Ryr2 (Ryanodine receptor 2), Mus musculus

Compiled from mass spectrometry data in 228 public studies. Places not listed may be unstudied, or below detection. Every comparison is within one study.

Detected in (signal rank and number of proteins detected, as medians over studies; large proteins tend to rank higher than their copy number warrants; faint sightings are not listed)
cardiomyocytes	#67 of 1600 (4 studies, 20 to 180)
left atrium	#170 of 5300 (2 studies, 72 to 260)
right atrium	#190 of 5500 (2 studies, 94 to 290)
heart left ventricle	#140 of 2500 (8 studies, middle half 93 to 200)
heart	#180 of 3300 (38 studies, middle half 83 to 390)
left ventricle	#250 of 4700 (6 studies, 35 to 390)
right ventricle	#250 of 4800 (4 studies, 150 to 370)
thalamus	#370 of 8800 (1 study)
prefrontal cortex	#300 of 5600 (4 studies, 57 to 460)
heart infarct border zone	#270 of 2900 (1 study)
medial prefrontal cortex	#270 of 2400 (1 study)
brain	#620 of 5200 (38 studies, middle half 330 to 1300)
hippocampus	#630 of 4200 (43 studies, middle half 390 to 1200)
corpus callosum	#800 of 5100 (2 studies, 360 to 1200)
cerebral cortex	#780 of 4800 (14 studies, middle half 290 to 1600)
dentate gyrus	#920 of 3800 (2 studies, 830 to 1000)
mixed forebrain culture	#870 of 3300 (1 study)
aortic root	#770 of 2400 (1 study)
cultured hippocampal neurons	#1100 of 4400 (1 study)
quadriceps muscle	#950 of 3100 (1 study)
hippocampal CA pyramidal cell layer	#1100 of 3800 (1 study)
dorsal root ganglion	#1700 of 7900 (3 studies, 1700 to 2300)
striatum	#1500 of 5700 (7 studies, 110 to 2000)
frontal cortex	#1500 of 5400 (2 studies, 1300 to 1700)
spleen	#1900 of 8600 (3 studies, 410 to 3800)
dentate gyrus granule cell layer	#1300 of 3700 (1 study)
cortex	#1600 of 5400 (2 studies, 720 to 2400)
hippocampal graft (Homo sapiens with Mus musculus)	#1900 of 7600 (1 study)
hippocampal neurons	#2000 of 8000 (1 study)
cardiac outflow tract	#1800 of 6200 (1 study)
thoracic aorta	#2000 of 7900 (1 study)
primary neurons	#2200 of 9200 (1 study)
cortical projection neurons	#900 of 1400 (1 study)
pelvis	#1900 of 6100 (1 study)
midbrain	#1700 of 5100 (1 study)
olfactory bulb	#1700 of 5200 (2 studies, 1600 to 1800)
hypothalamus	#2100 of 6300 (6 studies, 930 to 3900)
cerebellum	#2100 of 6000 (7 studies, 520 to 2800)
nucleus accumbens	#2000 of 5400 (1 study)
femur	#2300 of 6200 (1 study)
forebrain excitatory neurons	#2000 of 4700 (1 study)
cortico-hippocampal neurons	#1900 of 3800 (1 study)
forebrain	#2800 of 7600 (1 study)
forearm bone	#2900 of 6400 (1 study)
spinal cord	#2100 of 3300 (3 studies, 520 to 3200)
retina	#3500 of 7500 (2 studies, 2300 to 4700)
lung	#3700 of 7900 (7 studies, 2600 to 4900)
MutuDC cells	#3500 of 6400 (1 study)
neural retina	#3800 of 6200 (2 studies, 3600 to 3900)
bone marrow	#3800 of 6200 (1 study)
CD8+ T cells	#4100 of 6500 (1 study)
stomach	#4900 of 7100 (1 study)

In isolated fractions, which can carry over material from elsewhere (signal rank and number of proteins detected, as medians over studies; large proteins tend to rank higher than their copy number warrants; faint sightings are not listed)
heart, integral membranes	#12 of 1100 (1 study)
heart, decellularized extracellular matrix	#20 of 2600 (1 study)
brain, membranes	#52 of 4300 (2 studies, 33 to 71)
heart left ventricle, soluble fraction	#84 of 3800 (1 study)
hippocampus, autophagic vesicles	#78 of 1800 (1 study)
heart, membranes	#120 of 3800 (2 studies, 17 to 230)
cerebral cortex, synaptoneurosomes	#300 of 5500 (2 studies, 51 to 550)
brain, synaptoneurosomes	#320 of 4300 (1 study)
brain, synaptic vesicles	#290 of 3100 (1 study)
heart, mitochondria	#290 of 2500 (2 studies, 180 to 400)
hippocampus, FACS-sorted mossy fiber synaptosomes	#390 of 2400 (1 study)
cerebral cortex, synaptic membranes	#280 of 1100 (1 study)
cerebral cortex, synaptosomes	#660 of 6400 (2 studies, 210 to 1100)
hippocampus, synaptic membranes	#550 of 2900 (1 study)
cerebral cortex, synaptic fraction	#440 of 1700 (1 study)
brain, synaptosomes	#480 of 1800 (1 study)
striatum, synaptic membranes	#660 of 3000 (1 study)
hippocampus, P2 membrane fraction	#660 of 2900 (1 study)
gonadal white adipocytes, culture medium	#1000 of 6900 (1 study)
lung, extracellular vesicles	#650 of 2600 (1 study)
cerebellum, synaptic membranes	#730 of 3000 (1 study)
hippocampus, synaptosomes	#960 of 4900 (4 studies, 170 to 1300)
prefrontal cortex, synaptic membranes	#770 of 3100 (1 study)
brain, extracellular vesicles	#860 of 3700 (1 study)
hippocampus, cytosol	#1200 of 7800 (1 study)
cerebral cortex, cytosol	#1400 of 8200 (1 study)
striatum, synaptosomes	#1700 of 7800 (1 study)

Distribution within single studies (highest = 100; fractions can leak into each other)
brain 100, liver 27, kidney 26
brain 100, kidney 29, liver 28
skeletal muscle 100, heart 45, brain 21, bone marrow 8, down to large intestine 3
dorsal spinal cord 100, dorsal root ganglion 59, sciatic nerve 16
hippocampus 100, frontal cortex 94, septum 71, olfactory bulb 55, down to tectum 41

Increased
4 weeks vs 1 week of age [brain of C57BL/6J mice]: 4.2-fold (n=9)
4 weeks high-fat diet then 4 weeks chow vs 8 weeks regular chow [epididymal visceral white adipose tissue of mice]: 3.8-fold (n=5)

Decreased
Bud23 knockout (Mck-Cre) vs Cre-negative littermate control [hearts of 26-day-old Bud23 fl/fl mice]: 2-fold (n=3)
heterozygous Chchd10 mutant knock-in vs wild type [heart tissue of mice]: 2.2-fold (n=4)
cardiac-specific Cox10 knockout vs wild type [heart of young mice]: 1.7-fold (n=5)
Lrpprc knockout vs control at 7 weeks of age [Percoll-purified mitochondria from hearts of mice]: 2.6-fold (n=4)
Rbm20-R636Q homozygous (DCM) vs wild type, both given PBS [hearts of mice]: 1.5-fold (n=4)
Rbm20 P635L knock-in vs wild type [NP-40 soluble fraction of left ventricles of 14-17 week old mice]: 1.7-fold (n=6)
Rbm20 R636Q knock-in vs wild type [NP-40 soluble fraction of left ventricles of 14-17 week old mice]: 1.4-fold (n=6)
24 h 2D culture of primary hepatocytes vs whole liver [primary hepatocytes isolated from liver of adult male C57BL/6NTac mice and 2D-cultured vs liver of adult male C57BL/6NTac mice]: quantified only in Liver (n=8)
Pkp2 conditional knockout vs control [right ventricle of mice]: 1.7-fold (n=5)

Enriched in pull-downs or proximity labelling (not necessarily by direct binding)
astrocyte TurboID endfoot pull-down vs tdTomato control pull-down, both LPS-injected [streptavidin pull-downs of biotinylated proteins from isolated cortical blood vessels of adult mice with astrocyte-specific AAV expression]: 3.2-fold (n=3)
Caveolin1 pull-down vs IgG control [anti-Caveolin1 pull-downs from mouse cardiomyocyte cell culture vs anti-IgG pull-downs from mouse cardiomyocyte cell culture]: 2.2-fold (n=6)
Caveolin3 pull-down vs IgG control [anti-Caveolin3 pull-downs from mouse cardiomyocyte cell culture vs anti-IgG pull-downs from mouse cardiomyocyte cell culture]: 5.1-fold (n=6)
Camk2a-TurboID neuron pull-down vs no-TurboID control pull-down [streptavidin pull-downs from cortex of adult mice]: 3.8-fold (n=3)
anti-Yap IP vs IgG control IP [hearts of adult mice]: 4.1-fold (n=8)

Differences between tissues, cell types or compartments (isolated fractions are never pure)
isolated brain endothelial cells vs full brain tissue [Mus musculus]: 50-fold lower (n=4)
cerebellum vs frontal cortex [Mus musculus]: 1.7-fold lower (n=8)
GFP-positive interneurons vs GFP-negative cells, both from sham mice [Mus musculus]: 2.1-fold higher (n=6)
dorsal spinal cord vs dorsal root ganglia [Mus musculus]: 1.7-fold higher (n=6)
kidney vs brain [Mus musculus]: 3.9-fold lower (n=2)
kidney vs brain [Mus musculus]: 3.5-fold lower (n=2)
liver vs brain [Mus musculus]: 3.6-fold lower (n=2)
liver vs brain [Mus musculus]: 3.5-fold lower (n=2)

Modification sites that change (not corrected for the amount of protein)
S1870 phosphorylation (E9Q401): pilocarpine-induced status epilepticus vs mock treatment, both 4 h after, diazepam given to both [hippocampus of adult male C57BL/6N mice]: 1.6-fold higher (n=4)
S1870 phosphorylation (E9Q401): pilocarpine-induced status epilepticus vs mock treatment, both 24 h after, diazepam given to both [hippocampus of adult male C57BL/6N mice]: 1.6-fold higher (n=4)
S2367 phosphorylation (E9Q401): pilocarpine-induced status epilepticus vs mock treatment, both 4 h after, diazepam given to both [hippocampus of adult male C57BL/6N mice]: 2.1-fold higher (n=4)
S2810 phosphorylation (E9Q401): ErbB2 knock-in with ERRα knockout vs wild type [hearts of 15-week-old male FVB mice]: 5.6-fold lower (n=5)
S2813 phosphorylation (E9Q401): ErbB2 knock-in with ERRα knockout vs wild type [hearts of 15-week-old male FVB mice]: 1.6-fold lower (n=5)
S4435 phosphorylation (E9Q401): pilocarpine-induced status epilepticus vs mock treatment, both 4 h after, diazepam given to both [hippocampus of adult male C57BL/6N mice]: 1.5-fold higher (n=4)
T2809 phosphorylation (E9Q401): ErbB2 knock-in with ERRα knockout vs wild type [hearts of 15-week-old male FVB mice]: 1.6-fold lower (n=5)